Saccharomyces cerevisiae tRNA (34-2'-O)-methyltransferase regulator RTT10 (RTT10) [Q08924]

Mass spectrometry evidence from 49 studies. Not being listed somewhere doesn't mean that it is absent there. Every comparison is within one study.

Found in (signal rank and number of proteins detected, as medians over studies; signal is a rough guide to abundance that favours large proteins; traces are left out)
  cultured cells [rank 1400 of 3600 (46 studies, middle half 1100 to 1700)]

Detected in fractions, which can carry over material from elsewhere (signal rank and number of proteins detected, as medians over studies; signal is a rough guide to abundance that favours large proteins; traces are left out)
  cultured cells, chromatin [rank 900 of 4300 (2 studies, 770 to 1000)]

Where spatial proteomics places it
  cytosol [yeast cells]

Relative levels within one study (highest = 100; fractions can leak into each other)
  fractions of cultured cells: cytosol 100, 3,000 g pellet 40, 1,000 g pellet 38, 24,000 g pellet 32, down to 78,000 g pellet 26

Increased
  glucose-limited chemostat cultures of Saccharomyces cerevisiae CEN.PK113-7D; two-compartment scale-down system with glucose gradients vs single well-mixed chemostat: 1.5x (n=18)
  Saccharomyces cerevisiae cells; 2 h recovery vs YPE growth, wild type: 1.8x (n=3)
  Saccharomyces cerevisiae BY4741 yeast cells; spe1 deletion vs wild type, both under 6 h nitrogen starvation: 1.6x (n=4)

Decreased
  wild-type Saccharomyces cerevisiae cells grown in SCD medium; tunicamycin (4 h) vs untreated: 1.8x (n=4)
  wild-type Saccharomyces cerevisiae cells grown in SCD medium; tunicamycin (4 h) vs untreated, in rpn4 deletion cells: 1.6x (n=4)
  whole-cell homogenate of Saccharomyces cerevisiae (strain SSY122) cells grown in SCD medium; 2 ug/ml tunicamycin (3 h) vs untreated: 1.9x (n=3)